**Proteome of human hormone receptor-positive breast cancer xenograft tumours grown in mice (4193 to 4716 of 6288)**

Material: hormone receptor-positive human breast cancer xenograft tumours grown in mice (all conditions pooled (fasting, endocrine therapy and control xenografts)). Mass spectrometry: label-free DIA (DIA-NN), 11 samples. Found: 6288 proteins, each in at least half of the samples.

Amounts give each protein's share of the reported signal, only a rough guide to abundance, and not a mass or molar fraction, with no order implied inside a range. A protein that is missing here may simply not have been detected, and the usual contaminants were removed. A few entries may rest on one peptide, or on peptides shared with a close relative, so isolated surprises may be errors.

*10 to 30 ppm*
Symbol,Name
AAGAB,Alpha- and gamma-adaptin-binding protein p34
ABI2,Abl interactor 2
ACBD7,Acyl-CoA-binding domain-containing protein 7
ACTR6,Actin-related protein 6
ADA,Adenosine deaminase
ADAT3,Probable inactive tRNA-specific adenosine deaminase-like protein 3
ADGRG6,Adhesion G-protein coupled receptor G6
ADH1C,Alcohol dehydrogenase 1C
AGFG1,Arf-GAP domain and FG repeat-containing protein 1
AGK,"Acylglycerol kinase, mitochondrial"
AGL,Glycogen debranching enzyme
AGMAT,"Guanidino acid hydrolase, mitochondrial"
AGPAT2,1-acyl-sn-glycerol-3-phosphate acyltransferase beta
ALG9,"Alpha-1,2-mannosyltransferase ALG9"
ALKBH1,Nucleic acid dioxygenase ALKBH1
ANAPC7,Anaphase-promoting complex subunit 7
ANKRD16,Ankyrin repeat domain-containing protein 16
ANKRD27,Ankyrin repeat domain-containing protein 27
ANKZF1,tRNA endonuclease ANKZF1
ANLN,Anillin
APOC1,Apolipoprotein C-I
APP,Amyloid-beta precursor protein
ARAF,Serine/threonine-protein kinase A-Raf
ARFGEF3,Brefeldin A-inhibited guanine nucleotide-exchange protein 3
ARFRP1,ADP-ribosylation factor-related protein 1
ARID1B,AT-rich interactive domain-containing protein 1B
ARL6IP6,ADP-ribosylation factor-like protein 6-interacting protein 6
ARRB2,Beta-arrestin-2
ASCC1,Activating signal cointegrator 1 complex subunit 1
ATP6V0A2,V-type proton ATPase 116 kDa subunit a 2
ATXN10,Ataxin-10
BAD,Bcl2-associated agonist of cell death
BAZ2A,Bromodomain adjacent to zinc finger domain protein 2A
BDH2,Dehydrogenase/reductase SDR family member 6
BET1,BET1 homolog
BICD2,Protein bicaudal D homolog 2
BLOC1S5,Biogenesis of lysosome-related organelles complex 1 subunit 5
BORCS6,BLOC-1-related complex subunit 6
BPGM,Bisphosphoglycerate mutase
BRD3,Bromodomain-containing protein 3
BRF1,Transcription factor IIIB 90 kDa subunit
BRI3BP,BRI3-binding protein
C19orf25,UPF0449 protein C19orf25
C4A/C4B,Complement C4-A
C8orf33,UPF0488 protein C8orf33
CA5B,"Carbonic anhydrase 5B, mitochondrial"
CAAP1,Caspase activity and apoptosis inhibitor 1
CAMK1/CAMK1D,Calcium/calmodulin-dependent protein kinase type 1
CAMLG,Guided entry of tail-anchored proteins factor CAMLG
CAMSAP1,Calmodulin-regulated spectrin-associated protein 1
CASC3,Protein CASC3
CBR4,3-oxoacyl-[acyl-carrier-protein] reductase
CCDC134,Coiled-coil domain-containing protein 134
CCDC51,Mitochondrial potassium channel
CCDC85C,Coiled-coil domain-containing protein 85C
CDC27,Cell division cycle protein 27 homolog
CDC42BPG,Serine/threonine-protein kinase MRCK gamma
CDCA5,Sororin
CDIPT,CDP-diacylglycerol--inositol 3-phosphatidyltransferase
CDK18,Cyclin-dependent kinase 18
CDK19,Cyclin-dependent kinase 19
CDKN1B,Cyclin-dependent kinase inhibitor 1B
CDKN2AIP,CDKN2A-interacting protein
CGREF1,Cell growth regulator with EF hand domain protein 1
CHAF1B,Chromatin assembly factor 1 subunit B
CHD1,Chromodomain-helicase-DNA-binding protein 1
CHPT1,Cholinephosphotransferase 1
CIC,Protein capicua homolog
CIT,Citron Rho-interacting kinase
CKAP2,Cytoskeleton-associated protein 2
CLK3,Dual specificity protein kinase CLK3
COA4,"Cytochrome c oxidase assembly factor 4 homolog, mitochondrial"
COL15A1,Collagen alpha-1(XV) chain
COMMD5,COMM domain-containing protein 5
COPS7B,COP9 signalosome complex subunit 7b
COQ5,"2-methoxy-6-polyprenyl-1,4-benzoquinol methylase, mitochondrial"
CORO2A/CHMP2B,Coronin-2A
COX16,"Cytochrome c oxidase assembly protein COX16 homolog, mitochondrial"
COX7B,"Cytochrome c oxidase subunit 7B, mitochondrial"
CPE,Carboxypeptidase E
CPS1,"Carbamoyl-phosphate synthase [ammonia], mitochondrial"
CRIPT,Cysteine-rich PDZ-binding protein
CROT,Peroxisomal carnitine O-octanoyltransferase
CRYL1,Lambda-crystallin homolog
CRYZL1,Quinone oxidoreductase-like protein 1
CT45A8/CT45A9/CT45A2,Cancer/testis antigen family 45 member A8
CTSC,Dipeptidyl peptidase 1
CTSL,Procathepsin L
CWC27,Spliceosome-associated protein CWC27 homolog
CXXC5,CXXC-type zinc finger protein 5
DAG1,Dystroglycan 1
DAXX,Death domain-associated protein 6
DCAF11,DDB1- and CUL4-associated factor 11
DCAF16,DDB1- and CUL4-associated factor 16
DDR1,Epithelial discoidin domain-containing receptor 1
DDX55,ATP-dependent RNA helicase DDX55
DHX40,Probable ATP-dependent RNA helicase DHX40
DIS3L2,DIS3-like exonuclease 2
DLG3,Disks large homolog 3
DLGAP5,Disks large-associated protein 5
DNAJC18,DnaJ homolog subfamily C member 18
DNM3,Dynamin-3
DOCK6,Dedicator of cytokinesis protein 6
DOCK7,Dedicator of cytokinesis protein 7
DSCC1,Sister chromatid cohesion protein DCC1
DUS1L,tRNA-dihydrouridine(16/17) synthase [NAD(P)(+)]-like
DUSP12,Dual specificity protein phosphatase 12
ECHDC1,Ethylmalonyl-CoA decarboxylase
EFL1,Elongation factor-like GTPase 1
EIF1AD,Probable RNA-binding protein EIF1AD
ENDOD1,Endonuclease domain-containing 1 protein
EP400,E1A-binding protein p400
EPB41L3,Band 4.1-like protein 3
EPB41L5,Band 4.1-like protein 5
EPHA4,Ephrin type-A receptor 4
EPN1,Epsin-1
EPN2,Epsin-2
EPN3/EPN1,Epsin-3
ERGIC2,Endoplasmic reticulum-Golgi intermediate compartment protein 2
ERGIC3,Endoplasmic reticulum-Golgi intermediate compartment protein 3
F10,Coagulation factor X
FAM177A1,Protein FAM177A1
FAM219B,Protein FAM219B
FAM98C,Protein FAM98C
FCHSD1,F-BAR and double SH3 domains protein 1
FMC1,Protein FMC1 homolog
FOXO3,Forkhead box protein O3
FRYL,Protein furry homolog-like
FXYD3,FXYD domain-containing ion transport regulator 3
GABARAP,Gamma-aminobutyric acid receptor-associated protein
GABPB1,GA-binding protein subunit beta-1
GADD45GIP1,Large ribosomal subunit protein mL64
GALNT3,Polypeptide N-acetylgalactosaminyltransferase 3
GEMIN2,Gem-associated protein 2
GGA2,ADP-ribosylation factor-binding protein GGA2
GID8,Glucose-induced degradation protein 8 homolog
GIT1,ARF GTPase-activating protein GIT1
GLCE,D-glucuronyl C5-epimerase
GOLIM4,Golgi integral membrane protein 4
GOLM1,Golgi membrane protein 1
GOLT1B,Vesicle transport protein GOT1B
GPALPP1,GPALPP motifs-containing protein 1
GPRIN1,G protein-regulated inducer of neurite outgrowth 1
GRN,Progranulin
GTF2A1,Transcription initiation factor IIA subunit 1
GTF2E2,Transcription initiation factor IIE subunit beta
HAUS8,HAUS augmin-like complex subunit 8
HCK,Tyrosine-protein kinase HCK
HDHD2,Haloacid dehalogenase-like hydrolase domain-containing protein 2
HECTD1,E3 ubiquitin-protein ligase HECTD1
HERC4,Probable E3 ubiquitin-protein ligase HERC4
HM13,Signal peptide peptidase
HNMT,Histamine N-methyltransferase
HTRA1,Serine protease HTRA1
IFT25,Intraflagellar transport protein 25 homolog
IGF2R,Cation-independent mannose-6-phosphate receptor
IKBIP,Inhibitor of nuclear factor kappa-B kinase-interacting protein
IMP3,U3 small nucleolar ribonucleoprotein protein IMP3
IMPACT,Protein IMPACT
INTS1,Integrator complex subunit 1
INTS6,Integrator complex subunit 6
INTS7,Integrator complex subunit 7
IQGAP2,Ras GTPase-activating-like protein IQGAP2
IRF3,Interferon regulatory factor 3
ITGA2,Integrin alpha-2
ITSN1,Intersectin-1
ITSN2,Intersectin-2
JUND,Transcription factor JunD
KIF15,Kinesin-like protein KIF15
KIF1B,Kinesin-like protein KIF1B
KIF3B,Kinesin-like protein KIF3B
KIFC1,Kinesin-like protein KIFC1
KLC3/KLC4,Kinesin light chain 3
KPNA6/KPNA1,Importin subunit alpha-7
LARP1B/LARP1,La-related protein 1B
LGALS8,Galectin-8
LINGO3,Leucine-rich repeat and immunoglobulin-like domain-containing nogo receptor-interacting protein 3
LLGL1,Lethal(2) giant larvae protein homolog 1
LOXL2,Lysyl oxidase homolog 2
LOXL3,Lysyl oxidase homolog 3
LRCH3,DISP complex protein LRCH3
LRP6/LRP1,Low-density lipoprotein receptor-related protein 6
LSP1,Lymphocyte-specific protein 1
LTN1,E3 ubiquitin-protein ligase listerin
M6PR,Cation-dependent mannose-6-phosphate receptor
MAFK,Transcription factor MafK
MAIP1,"m-AAA protease-interacting protein 1, mitochondrial"
MAK16,Protein MAK16 homolog
MAP4K5,Mitogen-activated protein kinase kinase kinase kinase 5
MAP7D1,MAP7 domain-containing protein 1
MCEE,"Methylmalonyl-CoA epimerase, mitochondrial"
MED10,Mediator of RNA polymerase II transcription subunit 10
MED12,Mediator of RNA polymerase II transcription subunit 12
MED17,Mediator of RNA polymerase II transcription subunit 17
MED30,Mediator of RNA polymerase II transcription subunit 30
METTL14,N(6)-adenosine-methyltransferase non-catalytic subunit METTL14
METTL16,RNA N(6)-adenosine-methyltransferase METTL16
MGP,Matrix Gla protein
Mgu,Uroporphyrinogen-III synthase
MICU1,"Calcium uptake protein 1, mitochondrial"
MICU2,"Calcium uptake protein 2, mitochondrial"
MIEN1,Migration and invasion enhancer 1
MISP3,Uncharacterized protein MISP3
MLANA,Melanoma antigen recognized by T-cells 1
MNAT1,CDK-activating kinase assembly factor MAT1
MOB4,MOB-like protein phocein
MORC2,ATPase MORC2
MPHOSPH6,M-phase phosphoprotein 6
MPP1,55 kDa erythrocyte membrane protein
MRGBP,MRG/MORF4L-binding protein
MRPL3,Large ribosomal subunit protein uL3m
MRPL34,Large ribosomal subunit protein bL34m
MRPL48,Large ribosomal subunit protein mL48
MTIF3,"Translation initiation factor IF-3, mitochondrial"
MTM1,Myotubularin
MTMR1,Phosphatidylinositol-3-phosphate phosphatase MTMR1
MYADM,Myeloid-associated differentiation marker
NADSYN1,Glutamine-dependent NAD(+) synthetase
NARS2,Asparaginyl-tRNA synthetase
NBAS,NBAS subunit of NRZ tethering complex
NBN,Nibrin
NCAM1,Neural cell adhesion molecule 1
NCDN,Neurochondrin
NCKAP1L,Nck-associated protein 1-like
NDUFA3,NADH dehydrogenase [ubiquinone] 1 alpha subcomplex subunit 3
NEU1,Sialidase-1
NFATC2,"Nuclear factor of activated T-cells, cytoplasmic 2"
NFIA,Nuclear factor 1 A-type
NKTR,NK-tumor recognition protein
NLE1,Notchless protein homolog 1
NMT2,Glycylpeptide N-tetradecanoyltransferase 2
NOL9,Polynucleotide 5'-hydroxyl-kinase NOL9
NOPCHAP1,NOP protein chaperone 1
NSD2,Histone-lysine N-methyltransferase NSD2
NT5DC2,5'-nucleotidase domain-containing protein 2
NUSAP1,Nucleolar and spindle-associated protein 1
OPLAH,5-oxoprolinase
OSBPL10,Oxysterol-binding protein-related protein 10
OTUD4,OTU domain-containing protein 4
OTULIN,Ubiquitin thioesterase otulin
PABIR2,PABIR family member 2
PADI3,Protein-arginine deiminase type-3
PAFAH1B2,Platelet-activating factor acetylhydrolase IB subunit alpha2
PATJ,InaD-like protein
PCF11,Pre-mRNA cleavage complex 2 protein Pcf11
PCYOX1L,Prenylcysteine oxidase 1-like
PDE4DIP,Myomegalin
PDLIM2,PDZ and LIM domain protein 2
PDLIM4,PDZ and LIM domain protein 4
PDPK1,3-phosphoinositide-dependent protein kinase 1
PEX14,Peroxisomal membrane protein PEX14
PEX19,Peroxisomal biogenesis factor 19
PFKFB3,"6-phosphofructo-2-kinase/fructose-2,6-bisphosphatase 3"
PHC2,Polyhomeotic-like protein 2
PIK3R2/PIK3R1,Phosphatidylinositol 3-kinase regulatory subunit beta
PITPNC1,Cytoplasmic phosphatidylinositol transfer protein 1
PKP1,Plakophilin-1
PLA2G4A,Cytosolic phospholipase A2
PNMA1,Paraneoplastic antigen Ma1
POLA1,DNA polymerase alpha catalytic subunit
POLG,DNA polymerase subunit gamma-1
POLR2G,DNA-directed RNA polymerase II subunit RPB7
POLR2I,DNA-directed RNA polymerase II subunit RPB9
POLR3B,DNA-directed RNA polymerase III subunit RPC2
PPCDC,Phosphopantothenoylcysteine decarboxylase
PPM1F,Protein phosphatase 1F
PPP1R13B,Apoptosis-stimulating of p53 protein 1
PPP1R3D,Protein phosphatase 1 regulatory subunit 3D
PPP2R5A,Serine/threonine-protein phosphatase 2A 56 kDa regulatory subunit alpha isoform
PRKCB,Protein kinase C beta type
PRXL2B,Prostamide/prostaglandin F synthase
PSMB9,Proteasome subunit beta type-9
PTDSS2,Phosphatidylserine synthase 2
PTGES,Prostaglandin E synthase
PTRH1,Peptidyl-tRNA hydrolase
QSOX1,Sulfhydryl oxidase 1
RAB11FIP5,Rab11 family-interacting protein 5
RAB12,Ras-related protein Rab-12
RAB33B,Ras-related protein Rab-33B
RAB4B,Ras-related protein Rab-4B
RAPH1,Ras-associated and pleckstrin homology domains-containing protein 1
RASA4B/RASA4,Ras GTPase-activating protein 4B
RBIS,Ribosomal biogenesis factor
RBM19,Probable RNA-binding protein 19
RBMXL1,"RNA binding motif protein, X-linked-like-1"
RBPMS,RNA-binding protein with multiple splicing
RCCD1,RCC1 domain-containing protein 1
RELCH,RAB11-binding protein RELCH
RNASEH2B,Ribonuclease H2 subunit B
RNF181,E3 ubiquitin-protein ligase RNF181
ROCK1,Rho-associated protein kinase 1
RPL26L1,Ribosomal protein uL24-like
RPP38,Ribonuclease P protein subunit p38
RPP40,Ribonuclease P protein subunit p40
RPS19BP1,Active regulator of SIRT1
RPS6KB2,Ribosomal protein S6 kinase beta-2
RRAGB/RRAGA,Ras-related GTP-binding protein B
RRAGC,Ras-related GTP-binding protein C
RTN3,Reticulon-3
RUNX1,Runt-related transcription factor 1
SACM1L,Phosphatidylinositol-3-phosphatase SAC1
SCNN1D,Epithelial sodium channel subunit delta
SCOC,Short coiled-coil protein
SCYL2,SCY1-like protein 2
SELENOF,Selenoprotein F
SERPINA1,Alpha-1-antitrypsin
SERPING1,Plasma protease C1 inhibitor
SEZ6L2,Seizure 6-like protein 2
SGSH,N-sulphoglucosamine sulphohydrolase
SIGIRR,Single Ig IL-1-related receptor
SIRT2,NAD-dependent protein deacetylase sirtuin-2
SLC26A2,Sulfate transporter
SLMAP,Sarcolemmal membrane-associated protein
SLU7,Pre-mRNA-splicing factor SLU7
SMC1B,Structural maintenance of chromosomes protein 1B
SMG1,Serine/threonine-protein kinase SMG1
SMPD4,Sphingomyelin phosphodiesterase 4
SNX17,Sorting nexin-17
SNX18,Sorting nexin-18
SNX30,Sorting nexin-30
SNX8,Sorting nexin-8
SORBS3,Vinexin
SP110,Sp110 nuclear body protein
SPAST,Spastin
SPDL1,Protein Spindly
SPIRE1,Protein spire homolog 1
SPTBN4,"Spectrin beta chain, non-erythrocytic 4"
SQLE,Squalene monooxygenase
SRPX2,Sushi repeat-containing protein SRPX2
SRR,Serine racemase
STBD1,Starch-binding domain-containing protein 1
STRBP,Spermatid perinuclear RNA-binding protein
STX16,Syntaxin-16
SUPT7L,STAGA complex 65 subunit gamma
SYF2,Pre-mRNA-splicing factor SYF2
SYK,Tyrosine-protein kinase SYK
SYNRG,Synergin gamma
TAB1,TGF-beta-activated kinase 1 and MAP3K7-binding protein 1
TAF6,Transcription initiation factor TFIID subunit 6
TBC1D24,TBC1 domain family member 24
TBC1D30,TBC1 domain family member 30
TBP/TBPL2,TATA-box-binding protein
TCEA2,Transcription elongation factor A protein 2
TFAP2C,Transcription factor AP-2 gamma
TFF1,Trefoil factor 1
TFIP11,Tuftelin-interacting protein 11
THTPA,Thiamine-triphosphatase
TIMM10B,Mitochondrial import inner membrane translocase subunit Tim10 B
TIMM8B,Mitochondrial import inner membrane translocase subunit Tim8 B
TIMMDC1,"Complex I assembly factor TIMMDC1, mitochondrial"
TIPIN,TIMELESS-interacting protein
TLE5,TLE family member 5
TM7SF2,Delta(14)-sterol reductase TM7SF2
TMEM192,Transmembrane protein 192
TMEM230,Transmembrane protein 230
TMF1,TATA element modulatory factor
TNNT3,"Troponin T, fast skeletal muscle"
TRAPPC12,Trafficking protein particle complex subunit 12
TRIM16,Tripartite motif-containing protein 16
TRIM21,E3 ubiquitin-protein ligase TRIM21
TRIP12,E3 ubiquitin-protein ligase TRIP12
TRIP4,Activating signal cointegrator 1
TRMT61B,"tRNA (adenine(58)-N(1))-methyltransferase, mitochondrial"
TRRAP,Transformation/transcription domain-associated protein
TSEN34,tRNA-splicing endonuclease subunit Sen34
TSEN54,tRNA-splicing endonuclease subunit Sen54
TTC5,Tetratricopeptide repeat protein 5
TTF2,Transcription termination factor 2
TXNDC9,Thioredoxin domain-containing protein 9
TYSND1,Peroxisomal leader peptide-processing protease
UBAC1,Ubiquitin-associated domain-containing protein 1
UBAC2,Ubiquitin-associated domain-containing protein 2
UBE3A,Ubiquitin-protein ligase E3A
UBE4B,Ubiquitin conjugation factor E4 B
UBR3,E3 ubiquitin-protein ligase UBR3
UBXN6,UBX domain-containing protein 6
UBXN7,UBX domain-containing protein 7
UCK1,Uridine-cytidine kinase 1
UPF3B,Regulator of nonsense transcripts 3B
UQCC1,Ubiquinol-cytochrome c reductase complex assembly factor 1
UQCC6,Ubiquinol-cytochrome c reductase complex assembly factor 6
URB1,Nucleolar pre-ribosomal-associated protein 1
USP32,Ubiquitin carboxyl-terminal hydrolase 32
USP47,Ubiquitin carboxyl-terminal hydrolase 47
UTP14C/UTP14A,U3 small nucleolar RNA-associated protein 14 homolog C
UTP23,rRNA-processing protein UTP23 homolog
UTP6,U3 small nucleolar RNA-associated protein 6 homolog
VIL1,Villin-1
VIRMA,Protein virilizer homolog
VKORC1L1,Vitamin K epoxide reductase complex subunit 1-like protein 1
VPS11,Vacuolar protein sorting-associated protein 11 homolog
VPS18,Vacuolar protein sorting-associated protein 18 homolog
VPS39,Vam6/Vps39-like protein
VTN,Vitronectin
VWA8,von Willebrand factor A domain-containing protein 8
WDR45,WD repeat domain phosphoinositide-interacting protein 4
WDR75,WD repeat-containing protein 75
WWOX,WW domain-containing oxidoreductase
XDH,Xanthine dehydrogenase/oxidase
YIPF4,Protein YIPF4
ZBTB14,Zinc finger and BTB domain-containing protein 14
ZC3H7A,Zinc finger CCCH domain-containing protein 7A
ZC3HC1,Zinc finger C3HC-type protein 1
ZHX2,Zinc fingers and homeoboxes protein 2
ZKSCAN1,Zinc finger protein with KRAB and SCAN domains 1
ZMYM2,Zinc finger MYM-type protein 2
ZMYND11,Zinc finger MYND domain-containing protein 11
ZNF22,Zinc finger protein 22
ZNF24,Zinc finger protein 24
ZNF346,Zinc finger protein 346
ZNRF2,E3 ubiquitin-protein ligase ZNRF2
ZW10,Centromere/kinetochore protein zw10 homolog

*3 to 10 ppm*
Gene,Protein name
ACP5,Tartrate-resistant acid phosphatase type 5
ALDH1A1,Aldehyde dehydrogenase 1A1
APPBP2,Amyloid protein-binding protein 2
ATG9A,Autophagy-related protein 9A
BOD1,Biorientation of chromosomes in cell division protein 1
BSDC1,BSD domain-containing protein 1
C18orf21,UPF0711 protein C18orf21
C1orf198,Uncharacterized protein C1orf198
C2orf76,UPF0538 protein C2orf76
C5orf22,UPF0489 protein C5orf22
CALCOCO1,Calcium-binding and coiled-coil domain-containing protein 1
CASP3,Caspase-3
CHCHD5,Coiled-coil-helix-coiled-coil-helix domain-containing protein 5
CHTF8,Chromosome transmission fidelity protein 8 homolog
CLASP1,CLIP-associating protein 1
CNNM3,Metal transporter CNNM3
COL7A1,Collagen alpha-1(VII) chain
COQ8A,"Atypical kinase COQ8A, mitochondrial"
CRBN,Protein cereblon
CTBS,Di-N-acetylchitobiase
DAAM1,Disheveled-associated activator of morphogenesis 1
DEGS2,Sphingolipid delta(4)-desaturase/C4-monooxygenase DES2
DHRS13,Dehydrogenase/reductase SDR family member 13
DPH2,2-(3-amino-3-carboxypropyl)histidine synthase subunit 2
DYNLT1,Dynein light chain Tctex-type 1
EARS2,"Nondiscriminating glutamyl-tRNA synthetase EARS2, mitochondrial"
EGLN1,Egl nine homolog 1
ELMO1,Engulfment and cell motility protein 1
ELMOD2,ELMO domain-containing protein 2
EMSY,BRCA2-interacting transcriptional repressor EMSY
EPS15,Epidermal growth factor receptor substrate 15
ERBIN,Erbin
EXOC6,Exocyst complex component 6
FAM20B,Glycosaminoglycan xylosylkinase
GALM,Galactose mutarotase
GDF15,Growth/differentiation factor 15
GLUL,Glutamine synthetase
HDAC6,Protein deacetylase HDAC6
HSDL1,Inactive hydroxysteroid dehydrogenase-like protein 1
INTS11,Integrator complex subunit 11
INTS4,Integrator complex subunit 4
ITGA1,Integrin alpha-1
JTB,Protein JTB
KIF1A,Kinesin-like protein KIF1A
LDHB,L-lactate dehydrogenase B chain
MAN1A2,"Mannosyl-oligosaccharide 1,2-alpha-mannosidase IB"
MAN2A1,Alpha-mannosidase 2
MAP4K4/MINK1,Mitogen-activated protein kinase kinase kinase kinase 4
MON2,Protein MON2 homolog
MORC3,MORC family CW-type zinc finger protein 3
MSTO1,Protein misato homolog 1
MTCL2,Microtubule cross-linking factor 2
MYO1F,Unconventional myosin-If
MZT2A,Mitotic-spindle organizing protein 2A
NIBAN1,Protein Niban 1
NPAT,Protein NPAT
OCIAD2,OCIA domain-containing protein 2
PARP14,Protein mono-ADP-ribosyltransferase PARP14
PHF10,PHD finger protein 10
PI4K2A,Phosphatidylinositol 4-kinase type 2-alpha
PIP4K2B,Phosphatidylinositol 5-phosphate 4-kinase type-2 beta
PLD4,5'-3' exonuclease PLD4
POFUT2,GDP-fucose protein O-fucosyltransferase 2
POLL,DNA polymerase lambda
POLR2M,DNA-directed RNA polymerase II subunit GRINL1A
POLR3C,DNA-directed RNA polymerase III subunit RPC3
PPFIA1,Liprin-alpha-1
PPHLN1,Periphilin-1
PPIP5K2,Inositol hexakisphosphate and diphosphoinositol-pentakisphosphate kinase 2
PRKCA,Protein kinase C alpha type
PTPN2,Tyrosine-protein phosphatase non-receptor type 2
RNASEL,2-5A-dependent ribonuclease
RNF14,E3 ubiquitin-protein ligase RNF14
RTL8C,Retrotransposon Gag-like protein 8C
RUSC1,AP-4 complex accessory subunit RUSC1
SDC1,Syndecan-1
SELENOT,Thioredoxin reductase-like selenoprotein T
SERPIND1,Heparin cofactor 2
SLC25A29,Mitochondrial basic amino acids transporter
SLC27A1,Long-chain fatty acid transport protein 1
SLC9A1,Sodium/hydrogen exchanger 1
SMARCA1,SWI/SNF-related matrix-associated actin-dependent regulator of chromatin subfamily A member 1
SMC5,Structural maintenance of chromosomes protein 5
SNIP1,Smad nuclear-interacting protein 1
SPACDR,Sperm acrosome developmental regulator
STAG1,Cohesin subunit SA-1
TAF10,Transcription initiation factor TFIID subunit 10
TBC1D2B,TBC1 domain family member 2B
TCAF1,TRPM8 channel-associated factor 1
TERF2,Telomeric repeat-binding factor 2
TEX10,Testis-expressed protein 10
TIMM23,Mitochondrial import inner membrane translocase subunit Tim23
TMEM126A,Transmembrane protein 126A
TMEM209,Transmembrane protein 209
TMEM223,Transmembrane protein 223
TMEM238,Transmembrane protein 238
TOMM22,Mitochondrial import receptor subunit TOM22 homolog
TRIM27,Zinc finger protein RFP
TRPM4,Transient receptor potential cation channel subfamily M member 4
TTC27,Tetratricopeptide repeat protein 27
TTC39A,Tetratricopeptide repeat protein 39A
UBE2D1,Ubiquitin-conjugating enzyme E2 D1
UGT2B11/UGT2B4/UGT2B7/…,UDP-glucuronosyltransferase 2B11
UIMC1,BRCA1-A complex subunit RAP80
UPRT,Uracil phosphoribosyltransferase homolog
UTP20,Small subunit processome component 20 homolog
VAMP7,Vesicle-associated membrane protein 7
VAV1,Proto-oncogene vav
WDR45B,WD repeat domain phosphoinositide-interacting protein 3
YPEL5,Protein yippee-like 5
ZC3H8,Zinc finger CCCH domain-containing protein 8
ZHX3/ZHX2,Zinc fingers and homeoboxes protein 3